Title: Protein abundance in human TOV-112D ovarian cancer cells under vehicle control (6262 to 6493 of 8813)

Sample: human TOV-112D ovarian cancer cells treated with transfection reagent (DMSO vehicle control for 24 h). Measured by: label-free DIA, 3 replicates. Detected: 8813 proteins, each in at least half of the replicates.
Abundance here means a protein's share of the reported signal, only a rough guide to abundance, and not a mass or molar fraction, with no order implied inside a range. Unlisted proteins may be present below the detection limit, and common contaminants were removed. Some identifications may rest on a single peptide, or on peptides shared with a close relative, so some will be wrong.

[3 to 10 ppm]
ACACB (Acetyl-CoA carboxylase 2); ACSS2 (Acetyl-coenzyme A synthetase, cytoplasmic); ADAM22 (Disintegrin and metalloproteinase domain-containing protein 22); ADAM23 (Disintegrin and metalloproteinase domain-containing protein 23); ADGRE2 (Adhesion G protein-coupled receptor E2); ADGRG6 (Adhesion G-protein coupled receptor G6); AFG1L (AFG1-like ATPase); ALDH1L1 (Cytosolic 10-formyltetrahydrofolate dehydrogenase); ALDH2 (Aldehyde dehydrogenase, mitochondrial); ALKBH1 (Nucleic acid dioxygenase ALKBH1); ALMS1 (Centrosome-associated protein ALMS1); AMZ2 (Archaemetzincin-2); ANAPC10 (Anaphase-promoting complex subunit 10); ANAPC13 (Anaphase-promoting complex subunit 13); ANGEL2 (Protein angel homolog 2); AP4S1 (AP-4 complex subunit sigma-1); AP5S1 (AP-5 complex subunit sigma-1); ARMCX4 (Armadillo repeat-containing X-linked protein 4); ARMCX5 (Armadillo repeat-containing X-linked protein 5); AS3MT (Arsenite methyltransferase); ATN1 (Atrophin-1); ATXN1L (Ataxin-1-like); B4GALNT1 (Beta-1,4 N-acetylgalactosaminyltransferase 1); BAZ2B (Bromodomain adjacent to zinc finger domain protein 2B); BCAR1 (Breast cancer anti-estrogen resistance protein 1); BCAS3 (BCAS3 microtubule associated cell migration factor).
BCL3 (B-cell lymphoma 3 protein); BICC1 (Protein bicaudal C homolog 1); BIRC2 (Baculoviral IAP repeat-containing protein 2); BMP2K (BMP-2-inducible protein kinase); BNIP3L (BCL2/adenovirus E1B 19 kDa protein-interacting protein 3-like); C19orf47 (Uncharacterized protein C19orf47); C2CD4C (C2 calcium-dependent domain-containing protein 4C); C7orf25 (UPF0415 protein C7orf25); CA13 (Carbonic anhydrase 13); CASP8AP2 (CASP8-associated protein 2); CCDC106 (Coiled-coil domain-containing protein 106); CCDC71L (Coiled-coil domain-containing protein 71L); CCT6B (T-complex protein 1 subunit zeta-2); CD99 (CD99 antigen); CDAN1 (Codanin-1); CDC25C (M-phase inducer phosphatase 3); CDC7 (Cell division cycle 7-related protein kinase); CDCA4 (Cell division cycle-associated protein 4); CDIN1 (CDAN1-interacting nuclease 1); CDR2 (Cerebellar degeneration-related protein 2); CEP112 (Centrosomal protein of 112 kDa); CFAP418 (Cilia- and flagella-associated protein 418); CHST10 (Carbohydrate sulfotransferase 10); CLIC5 (Chloride intracellular channel protein 5); COX14 (Cytochrome c oxidase assembly protein COX14); CROT (Peroxisomal carnitine O-octanoyltransferase).
CTBS (Di-N-acetylchitobiase); CTNNAL1 (Alpha-catulin); DCAF10 (DDB1- and CUL4-associated factor 10); DCAF15 (DDB1- and CUL4-associated factor 15); DCLK2 (Serine/threonine-protein kinase DCLK2); DENND11 (DENN domain-containing protein 11); DHX32 (Putative pre-mRNA-splicing factor ATP-dependent RNA helicase DHX32); DNAAF2 (Protein kintoun); DPY19L4 (Probable C-mannosyltransferase DPY19L4); DSCC1 (Sister chromatid cohesion protein DCC1); DUS4L (tRNA-dihydrouridine(20a/20b) synthase [NAD(P)+]-like); DYNC2I1 (Cytoplasmic dynein 2 intermediate chain 1); DYNLT3 (Dynein light chain Tctex-type 3); ELAVL4 (ELAV-like protein 4); ELK1 (ETS domain-containing protein Elk-1); ENTPD5 (Nucleoside diphosphate phosphatase ENTPD5); EP400P1 (Putative EP400-like protein); EPB41 (Protein 4.1); EPHA2 (Ephrin type-A receptor 2); ESCO2 (N-acetyltransferase ESCO2); EVL (Ena/VASP-like protein); FAAP24 (Fanconi anemia core complex-associated protein 24); FAM111B (Serine protease FAM111B); FAM169A (Soluble lamin-associated protein of 75 kDa); FAM234A (Protein FAM234A); FAM32A (Protein FAM32A).
FANCE (Fanconi anemia group E protein); FBXO11 (F-box only protein 11); FBXO46 (F-box only protein 46); FCHSD2 (F-BAR and double SH3 domains protein 2); FIGNL1 (Fidgetin-like protein 1); FIZ1 (Flt3-interacting zinc finger protein 1); FLRT2 (Leucine-rich repeat transmembrane protein FLRT2); FMC1 (Protein FMC1 homolog); FOXP4 (Forkhead box protein P4); GALNT12 (Polypeptide N-acetylgalactosaminyltransferase 12); GORAB (RAB6-interacting golgin); GPR180 (Integral membrane protein GPR180); GPT2 (Alanine aminotransferase 2); GRK6 (G protein-coupled receptor kinase 6); GSTCD (Glutathione S-transferase C-terminal domain-containing protein); GTPBP2 (GTP-binding protein 2); GTPBP6 (Putative GTP-binding protein 6); HCFC2 (Host cell factor 2); HCN2 (Potassium/sodium hyperpolarization-activated cyclic nucleotide-gated channel 2); HINFP (Histone H4 transcription factor); HIVEP2 (Transcription factor HIVEP2); IFI30 (Gamma-interferon-inducible lysosomal thiol reductase); IFT122 (Intraflagellar transport protein 122 homolog); IGSF8 (Immunoglobulin superfamily member 8); INO80 (Chromatin-remodeling ATPase INO80); KCMF1 (E3 ubiquitin-protein ligase KCMF1).
KCTD9 (BTB/POZ domain-containing protein KCTD9); KDM6A (Lysine-specific demethylase 6A); KLHDC3 (Kelch domain-containing protein 3); KLHL12 (Kelch-like protein 12); MAP2 (Microtubule-associated protein 2); MARVELD1 (MARVEL domain-containing protein 1); MAU2 (MAU2 chromatid cohesion factor homolog); MBTPS2 (Membrane-bound transcription factor site-2 protease); MEX3D (RNA-binding protein MEX3D); MGRN1 (E3 ubiquitin-protein ligase MGRN1); MICALL1 (MICAL-like protein 1); MIGA1 (Mitoguardin 1); MLLT3 (Protein AF-9); MRPL52 (Large ribosomal subunit protein mL52); MTMR14 (Phosphatidylinositol-3,5-bisphosphate 3-phosphatase MTMR14); MYO19 (Unconventional myosin-XIX); NADK (NAD kinase); NAT14 (Probable N-acetyltransferase 14); NCOA6 (Nuclear receptor coactivator 6); NEO1 (Neogenin); NEXN (Nexilin); NFE2L1 (Endoplasmic reticulum membrane sensor NFE2L1); NHSL1 (NHS-like protein 1); NKAPD1 (Uncharacterized protein NKAPD1); NOG (Noggin); OTUD4 (OTU domain-containing protein 4).
OXLD1 (Oxidoreductase-like domain-containing protein 1); PCMTD2 (Protein-L-isoaspartate O-methyltransferase domain-containing protein 2); PCOLCE2 (Procollagen C-endopeptidase enhancer 2); PDGFRL (Platelet-derived growth factor receptor-like protein); PDP1 ([Pyruvate dehydrogenase [acetyl-transferring]]-phosphatase 1, mitochondrial); PDZD8 (PDZ domain-containing protein 8); PGS1 (CDP-diacylglycerol--glycerol-3-phosphate 3-phosphatidyltransferase, mitochondrial); PHC1 (Polyhomeotic-like protein 1); PHF21A (PHD finger protein 21A); PIK3R2 (Phosphatidylinositol 3-kinase regulatory subunit beta); PKD2 (Polycystin-2); PLCB4 (1-phosphatidylinositol 4,5-bisphosphate phosphodiesterase beta-4); PLEKHA1 (Pleckstrin homology domain-containing family A member 1); PLEKHJ1 (Pleckstrin homology domain-containing family J member 1); POLB (DNA polymerase beta); POLR2F (DNA-directed RNA polymerases I, II, and III subunit RPABC2); PPFIA3 (Liprin-alpha-3); PPP1R13L (RelA-associated inhibitor); PPP3CC (Serine/threonine-protein phosphatase 2B catalytic subunit gamma isoform); PRKRIP1 (PRKR-interacting protein 1); PRL (Prolactin); PSMG4 (Proteasome assembly chaperone 4); PTPN21 (Tyrosine-protein phosphatase non-receptor type 21); PTPRJ (Receptor-type tyrosine-protein phosphatase eta); PTS (6-pyruvoyl tetrahydrobiopterin synthase); PUS3 (tRNA pseudouridine(38/39) synthase).
RAB3IP (Rab-3A-interacting protein); RAD51B (DNA repair protein RAD51 homolog 2); RARB (Retinoic acid receptor beta); RFNG (Beta-1,3-N-acetylglucosaminyltransferase radical fringe); RIC1 (Guanine nucleotide exchange factor subunit RIC1); RICTOR (Rapamycin-insensitive companion of mTOR); RNF31 (E3 ubiquitin-protein ligase RNF31); RREB1 (Ras-responsive element-binding protein 1); RWDD2B (RWD domain-containing protein 2B); SAMD8 (Sphingomyelin synthase-related protein 1); SASS6 (Spindle assembly abnormal protein 6 homolog); SELENOH (Selenoprotein H); SELENOS (Selenoprotein S); SELP (P-selectin); SHPRH (E3 ubiquitin-protein ligase SHPRH); SHQ1 (Protein SHQ1 homolog); SIK3 (Serine/threonine-protein kinase SIK3); SINHCAF (SIN3-HDAC complex-associated factor); SLC25A21 (Mitochondrial 2-oxodicarboxylate carrier); SLC25A32 (Solute carrier family 25 member 32); SLC25A35 (Solute carrier family 25 member 35); SLC26A11 (Sodium-independent sulfate anion transporter); SLC27A2 (Long-chain fatty acid transport protein 2); SLC30A9 (Proton-coupled zinc antiporter SLC30A9, mitochondrial); SLC46A1 (Proton-coupled folate transporter); SLC9A1 (Sodium/hydrogen exchanger 1).
SNAP25 (Synaptosomal-associated protein 25); SNX33 (Sorting nexin-33); SOWAHC (Ankyrin repeat domain-containing protein SOWAHC); SRF (Serum response factor); STARD3 (StAR-related lipid transfer protein 3); STEAP2 (Metalloreductase STEAP2); STXBP5 (Syntaxin-binding protein 5); SUCO (SUN domain-containing ossification factor); SYS1 (Protein SYS1 homolog); TAFAZZIN (Tafazzin); TANC2 (Protein TANC2); TAX1BP1 (Tax1-binding protein 1); TBC1D2B (TBC1 domain family member 2B); TDRD5 (Tudor domain-containing protein 5); TDRD7 (Tudor domain-containing protein 7); TDRP (Testis development-related protein); TFPT (TCF3 fusion partner); TMBIM6 (Bax inhibitor 1); TMEM100 (Transmembrane protein 100); TMEM138 (Transmembrane protein 138); TMEM184B (Transmembrane protein 184B); TMEM218 (Transmembrane protein 218); TMEM50B (Transmembrane protein 50B); TMEM67 (Meckelin); TMEM68 (DGAT1/2-independent enzyme synthesizing storage lipids); TMEM87B (Transmembrane protein 87B).
TMEM94 (Transmembrane protein 94); TNKS (Poly [ADP-ribose] polymerase tankyrase-1); TOMM5 (Mitochondrial import receptor subunit TOM5 homolog); TRAF3 (TNF receptor-associated factor 3); TRERF1 (Transcriptional-regulating factor 1); TRIM5 (Tripartite motif-containing protein 5); TYK2 (Non-receptor tyrosine-protein kinase TYK2); ULK3 (Serine/threonine-protein kinase ULK3); USP25 (Ubiquitin carboxyl-terminal hydrolase 25); USP38 (Ubiquitin carboxyl-terminal hydrolase 38); USP40 (Ubiquitin carboxyl-terminal hydrolase 40); USP43 (Ubiquitin carboxyl-terminal hydrolase 43); VHL (von Hippel-Lindau disease tumor suppressor); WDR73 (Integrator complex assembly factor WDR73); XYLT2 (Xylosyltransferase 2); ZBTB10 (Zinc finger and BTB domain-containing protein 10); ZFHX3 (Zinc finger homeobox protein 3); ZFYVE19 (Abscission/NoCut checkpoint regulator); ZFYVE21 (Zinc finger FYVE domain-containing protein 21); ZNF143 (Zinc finger protein 143); ZNF292 (Zinc finger protein 292); ZNF48 (Zinc finger protein 48); ZNF672 (Zinc finger protein 672); ZNHIT3 (Zinc finger HIT domain-containing protein 3).